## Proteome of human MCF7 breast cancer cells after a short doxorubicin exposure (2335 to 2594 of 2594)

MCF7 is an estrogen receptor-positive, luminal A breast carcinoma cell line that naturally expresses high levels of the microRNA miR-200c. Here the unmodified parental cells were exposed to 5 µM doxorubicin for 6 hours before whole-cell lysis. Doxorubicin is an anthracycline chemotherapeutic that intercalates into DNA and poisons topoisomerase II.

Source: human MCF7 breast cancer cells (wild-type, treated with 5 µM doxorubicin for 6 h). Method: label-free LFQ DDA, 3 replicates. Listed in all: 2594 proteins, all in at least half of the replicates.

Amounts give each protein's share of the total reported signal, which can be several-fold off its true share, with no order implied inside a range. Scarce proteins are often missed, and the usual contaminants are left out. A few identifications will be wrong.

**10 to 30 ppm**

| Gene name | Protein name |
| --- | --- |
| ADPGK | ADP-dependent glucokinase |
| ANKFY1 | Rabankyrin-5 |
| ARL6IP1 | ADP-ribosylation factor-like protein 6-interacting protein 1 |
| ATP6V1F | V-type proton ATPase subunit F |
| BCL9L | B-cell CLL/lymphoma 9-like protein |
| BMS1 | Ribosome biogenesis protein BMS1 homolog |
| BOLA1 | BolA-like protein 1 |
| BRD3 | Bromodomain-containing protein 3 |
| C8orf82 | UPF0598 protein C8orf82 |
| CLIP1 | CAP-Gly domain-containing linker protein 1 |
| CNBP | CCHC-type zinc finger nucleic acid binding protein |
| COG5 | Conserved oligomeric Golgi complex subunit 5 |
| COMMD3 | COMM domain-containing protein 3 |
| CTNNA2 | Catenin alpha-2 |
| DBR1 | Lariat debranching enzyme |
| DCAF1 | DDB1- and CUL4-associated factor 1 |
| DERA | Deoxyribose-phosphate aldolase |
| DHPS | Deoxyhypusine synthase |
| DNAJC3 | DnaJ homolog subfamily C member 3 |
| EIF2B4 | Translation initiation factor eIF2B subunit delta |
| ELP3 | Elongator complex protein 3 |
| EMC7 | Endoplasmic reticulum membrane protein complex subunit 7 |
| EPHX1 | Epoxide hydrolase 1 |
| EXOSC10 | Exosome complex component 10 |
| F8A1 | 40-kDa huntingtin-associated protein |
| FECH | Ferrochelatase, mitochondrial |
| GADD45GIP1 | Large ribosomal subunit protein mL64 |
| GLTP | Glycolipid transfer protein |
| GNG12 | Guanine nucleotide-binding protein G(I)/G(S)/G(O) subunit gamma-12 |
| GNL3 | Guanine nucleotide-binding protein-like 3 |
| GPHN | Gephyrin |
| GREB1 | Protein GREB1 |
| HMCES | Abasic site processing protein HMCES |
| HSD17B12 | Very-long-chain 3-oxoacyl-CoA reductase |
| HTT | Huntingtin |
| IAH1 | Isoamyl acetate-hydrolyzing esterase 1 homolog |
| IMPDH1 | Inosine-5'-monophosphate dehydrogenase 1 |
| ISCU | Iron-sulfur cluster assembly enzyme ISCU |
| KCMF1 | E3 ubiquitin-protein ligase KCMF1 |
| KIF2A | Kinesin-like protein KIF2A |
| LAMTOR2 | Ragulator complex protein LAMTOR2 |
| LAMTOR3 | Ragulator complex protein LAMTOR3 |
| LEMD2 | LEM domain-containing protein 2 |
| LIG3 | DNA ligase 3 |
| LNPEP | Leucyl-cystinyl aminopeptidase |
| MAIP1 | m-AAA protease-interacting protein 1, mitochondrial |
| MAN2B1 | Lysosomal alpha-mannosidase |
| MAPKAPK2 | MAP kinase-activated protein kinase 2 |
| MRPL10 | Large ribosomal subunit protein uL10m |
| MRPL44 | Large ribosomal subunit protein mL44 |
| MRPL50 | Large ribosomal subunit protein mL50 |
| MRPS14 | Small ribosomal subunit protein uS14m |
| MRPS15 | Small ribosomal subunit protein uS15m |
| MRPS31 | Small ribosomal subunit protein mS31 |
| MRPS5 | Small ribosomal subunit protein uS5m |
| MSI2 | RNA-binding protein Musashi homolog 2 |
| NAT1 | Arylamine N-acetyltransferase 1 |
| NDUFB5 | NADH dehydrogenase [ubiquinone] 1 beta subcomplex subunit 5, mitochondrial |
| NFKB1 | Nuclear factor NF-kappa-B p105 subunit |
| NUDT2 | Bis(5'-nucleosyl)-tetraphosphatase [asymmetrical] |
| OCLN | Occludin |
| OS9 | Protein OS-9 |
| OTULIN | Ubiquitin thioesterase otulin |
| PACS1 | Phosphofurin acidic cluster sorting protein 1 |
| PDLIM5 | PDZ and LIM domain protein 5 |
| POFUT1 | GDP-fucose protein O-fucosyltransferase 1 |
| POLR1G | DNA-directed RNA polymerase I subunit RPA34 |
| PRAF2 | PRA1 family protein 2 |
| PRORP | Mitochondrial ribonuclease P catalytic subunit |
| PTGR2 | Prostaglandin reductase 2 |
| PTPN6 | Tyrosine-protein phosphatase non-receptor type 6 |
| PUM1 | Pumilio homolog 1 |
| RABGGTA | Geranylgeranyl transferase type-2 subunit alpha |
| RBM12B | RNA-binding protein 12B |
| RBM17 | Splicing factor 45 |
| RCL1 | RNA 3'-terminal phosphate cyclase-like protein |
| RPS6KA1 | Ribosomal protein S6 kinase alpha-1 |
| RTF1 | RNA polymerase-associated protein RTF1 homolog |
| RXRA | Retinoic acid receptor RXR-alpha |
| SAMHD1 | Deoxynucleoside triphosphate triphosphohydrolase SAMHD1 |
| SEC63 | Translocation protein SEC63 homolog |
| SGPL1 | Sphingosine-1-phosphate lyase 1 |
| SLC2A1 | Solute carrier family 2, facilitated glucose transporter member 1 |
| SP1 | Transcription factor Sp1 |
| SREK1 | Splicing regulatory glutamine/lysine-rich protein 1 |
| STX12 | Syntaxin-12 |
| SUPT6H | Transcription elongation factor SPT6 |
| TAOK3 | Serine/threonine-protein kinase TAO3 |
| TGM2 | Protein-glutamine gamma-glutamyltransferase 2 |
| TIMM23/TIMM23B | Mitochondrial import inner membrane translocase subunit Tim23 |
| TMA16 | Translation machinery-associated protein 16 |
| TOM1L2 | TOM1-like protein 2 |
| TOR1AIP2 | Torsin-1A-interacting protein 2 |
| TOR1B | Torsin-1B |
| TRAFD1 | TRAF-type zinc finger domain-containing protein 1 |
| TXNDC12 | Thioredoxin domain-containing protein 12 |
| UAP1L1 | UDP-N-acetylhexosamine pyrophosphorylase-like protein 1 |
| UBE3A | Ubiquitin-protein ligase E3A |
| VAC14 | Protein VAC14 homolog |
| VRK1 | Serine/threonine-protein kinase VRK1 |
| VTI1B | Vesicle transport through interaction with t-SNAREs homolog 1B |
| WDR36 | WD repeat-containing protein 36 |
| YES1 | Tyrosine-protein kinase Yes |
| ZC3H18 | Zinc finger CCCH domain-containing protein 18 |
| ZNF638 | Zinc finger protein 638 |

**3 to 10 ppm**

| Gene name | Protein name |
| --- | --- |
| ABCD3 | ATP-binding cassette sub-family D member 3 |
| ABHD10 | Palmitoyl-protein thioesterase ABHD10, mitochondrial |
| ABHD12 | Lysophosphatidylserine lipase ABHD12 |
| ALG2 | Alpha-1,3/1,6-mannosyltransferase ALG2 |
| AQR | RNA helicase aquarius |
| ARFGEF3 | Brefeldin A-inhibited guanine nucleotide-exchange protein 3 |
| ARID2 | AT-rich interactive domain-containing protein 2 |
| ASAH1 | Acid ceramidase |
| ASCC3 | Activating signal cointegrator 1 complex subunit 3 |
| ASL | Argininosuccinate lyase |
| BDH1 | D-beta-hydroxybutyrate dehydrogenase, mitochondrial |
| BOD1L1 | Biorientation of chromosomes in cell division protein 1-like 1 |
| C11orf68 | UPF0696 protein C11orf68 |
| CARMIL1 | F-actin-uncapping protein LRRC16A |
| CASK | Peripheral plasma membrane protein CASK |
| CCNT1 | Cyclin-T1 |
| CCZ1/CCZ1B | Vacuolar fusion protein CCZ1 homolog |
| CDC40 | Pre-mRNA-processing factor 17 |
| CDC42EP4 | Cdc42 effector protein 4 |
| CERT1 | Ceramide transfer protein |
| CETN3 | Centrin-3 |
| CFL2 | Cofilin-2 |
| CGGBP1 | CGG triplet repeat-binding protein 1 |
| CHID1 | Chitinase domain-containing protein 1 |
| CLASP1 | CLIP-associating protein 1 |
| CMC1 | COX assembly mitochondrial protein homolog |
| CNOT7 | CCR4-NOT transcription complex subunit 7 |
| CNOT9 | CCR4-NOT transcription complex subunit 9 |
| CNP | 2',3'-cyclic-nucleotide 3'-phosphodiesterase |
| COA6 | Cytochrome c oxidase assembly factor 6 homolog |
| COG3 | Conserved oligomeric Golgi complex subunit 3 |
| DCK | Deoxycytidine kinase |
| DDI2 | Protein DDI1 homolog 2 |
| DHX38 | Pre-mRNA-splicing factor ATP-dependent RNA helicase PRP16 |
| DNAJC11 | DnaJ homolog subfamily C member 11 |
| DOHH | Deoxyhypusine hydroxylase |
| DSG2 | Desmoglein-2 |
| DYNC1LI2 | Cytoplasmic dynein 1 light intermediate chain 2 |
| EARS2 | Nondiscriminating glutamyl-tRNA synthetase EARS2, mitochondrial |
| EMC3 | ER membrane protein complex subunit 3 |
| ERGIC1 | Endoplasmic reticulum-Golgi intermediate compartment protein 1 |
| EXOC5 | Exocyst complex component 5 |
| FADD | FAS-associated death domain protein |
| FLOT2 | Flotillin-2 |
| FMC1 | Protein FMC1 homolog |
| FMR1 | Fragile X messenger ribonucleoprotein 1 |
| FNBP1 | Formin-binding protein 1 |
| FOXK1 | Forkhead box protein K1 |
| FUCA1 | Tissue alpha-L-fucosidase |
| GEMIN2 | Gem-associated protein 2 |
| GINS2 | DNA replication complex GINS protein PSF2 |
| GOLGA5 | Golgin subfamily A member 5 |
| GPR89B/GPR89A | Golgi pH regulator B |
| GRIPAP1 | GRIP1-associated protein 1 |
| GSKIP | GSK3B-interacting protein |
| GTF2F2 | General transcription factor IIF subunit 2 |
| GTF3C2 | General transcription factor 3C polypeptide 2 |
| HELLS | Lymphoid-specific helicase |
| HIBCH | 3-hydroxyisobutyryl-CoA hydrolase, mitochondrial |
| HINT3 | Adenosine 5'-monophosphoramidase HINT3 |
| IGF1R | Insulin-like growth factor 1 receptor |
| ING5/ING4 | Inhibitor of growth protein 5 |
| IPO11 | Importin-11 |
| IRF2BP2 | Interferon regulatory factor 2-binding protein 2 |
| KAT7 | Histone acetyltransferase KAT7 |
| LPIN3 | Phosphatidate phosphatase LPIN3 |
| LYPLAL1 | Lysophospholipase-like protein 1 |
| LZIC | Protein LZIC |
| MAOB | Amine oxidase [flavin-containing] B |
| MAP2K1 | Dual specificity mitogen-activated protein kinase kinase 1 |
| MAPK9 | Mitogen-activated protein kinase 9 |
| MCRIP1 | Mapk-regulated corepressor-interacting protein 1 |
| METTL13 | eEF1A lysine and N-terminal methyltransferase |
| MMAB | Corrinoid adenosyltransferase MMAB |
| MON2 | Protein MON2 homolog |
| MRPL17 | Large ribosomal subunit protein bL17m |
| MRPL41 | Large ribosomal subunit protein mL41 |
| MRPL47 | Large ribosomal subunit protein uL29m |
| MRPL9 | Large ribosomal subunit protein bL9m |
| MT-ND5 | NADH-ubiquinone oxidoreductase chain 5 |
| MZT2B/MZT2A | Mitotic-spindle organizing protein 2B |
| NAE1 | NEDD8-activating enzyme E1 regulatory subunit |
| NDRG3 | Protein NDRG3 |
| NDUFA7 | NADH dehydrogenase [ubiquinone] 1 alpha subcomplex subunit 7 |
| NDUFB6 | NADH dehydrogenase [ubiquinone] 1 beta subcomplex subunit 6 |
| NEBL | Nebulette |
| NFU1 | NFU1 iron-sulfur cluster scaffold homolog, mitochondrial |
| NIFK | MKI67 FHA domain-interacting nucleolar phosphoprotein |
| NOC4L | Nucleolar complex protein 4 homolog |
| NPC2 | NPC intracellular cholesterol transporter 2 |
| NUP50 | Nuclear pore complex protein Nup50 |
| OCIAD2 | OCIA domain-containing protein 2 |
| OSTF1 | Osteoclast-stimulating factor 1 |
| PAAF1 | Proteasomal ATPase-associated factor 1 |
| PDE4DIP | Myomegalin |
| PHC3 | Polyhomeotic-like protein 3 |
| PHF5A | PHD finger-like domain-containing protein 5A |
| PNKP | Bifunctional polynucleotide phosphatase/kinase |
| POLA2 | DNA polymerase alpha subunit B |
| POLR2J/POLR2J3/POLR2J2 | DNA-directed RNA polymerase II subunit RPB11-a |
| PPAN | Suppressor of SWI4 1 homolog |
| PPFIBP1 | Liprin-beta-1 |
| PPIG | Peptidyl-prolyl cis-trans isomerase G |
| PPM1B | Protein phosphatase 1B |
| PPP1R10 | Serine/threonine-protein phosphatase 1 regulatory subunit 10 |
| PSMG3 | Proteasome assembly chaperone 3 |
| PWP2 | Periodic tryptophan protein 2 homolog |
| RAB5B | Ras-related protein Rab-5B |
| RAB9A | Ras-related protein Rab-9A |
| RANBP3 | Ran-binding protein 3 |
| RFC1 | Replication factor C subunit 1 |
| RHOT2 | Mitochondrial Rho GTPase 2 |
| RIPK1 | Receptor-interacting serine/threonine-protein kinase 1 |
| RMI2 | RecQ-mediated genome instability protein 2 |
| RMND1 | Required for meiotic nuclear division protein 1 homolog |
| RPL7L1 | Ribosomal protein uL30-like |
| RPP30 | Ribonuclease P protein subunit p30 |
| RRAS2 | Ras-related protein R-Ras2 |
| RRP15 | RRP15-like protein |
| RRP9 | U3 small nucleolar RNA-interacting protein 2 |
| SCPEP1 | Retinoid-inducible serine carboxypeptidase |
| SELENOI | Ethanolaminephosphotransferase 1 |
| SKIC2 | Superkiller complex protein 2 |
| SLC39A6 | Zinc transporter ZIP6 |
| SLK | STE20-like serine/threonine-protein kinase |
| SORT1 | Sortilin |
| SPC25 | Kinetochore protein Spc25 |
| SSU72 | RNA polymerase II subunit A C-terminal domain phosphatase SSU72 |
| STAG1 | Cohesin subunit SA-1 |
| STK39 | STE20/SPS1-related proline-alanine-rich protein kinase |
| STRN | Striatin |
| TAMM41 | Phosphatidate cytidylyltransferase, mitochondrial |
| TBC1D10B | TBC1 domain family member 10B |
| TES | Testin |
| TEX264 | Testis-expressed protein 264 |
| THOC5 | THO complex subunit 5 |
| TM9SF1 | Transmembrane 9 superfamily member 1 |
| TMED1 | Transmembrane emp24 domain-containing protein 1 |
| TMEM263 | Transmembrane protein 263 |
| TMEM33 | Transmembrane protein 33 |
| TMT1A | Thiol S-methyltransferase TMT1A |
| TPBG | Trophoblast glycoprotein |
| TSEN34 | tRNA-splicing endonuclease subunit Sen34 |
| UNC119B | Protein unc-119 homolog B |
| VANGL1 | Vang-like protein 1 |
| VPS18 | Vacuolar protein sorting-associated protein 18 homolog |
| WASL | Actin nucleation-promoting factor WASL |
| WDR3 | WD repeat-containing protein 3 |
| WDR33 | pre-mRNA 3' end processing protein WDR33 |
| WIZ | Protein Wiz |
| YARS2 | Tyrosine--tRNA ligase, mitochondrial |
| YY1 | Transcriptional repressor protein YY1 |
| ZNF687 | Zinc finger protein 687 |
| ZNG1A/ZNG1B/ZNG1E/… | Zinc-regulated GTPase metalloprotein activator 1A |

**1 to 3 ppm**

| Gene name | Name |
| --- | --- |
| B2M | Beta-2-microglobulin |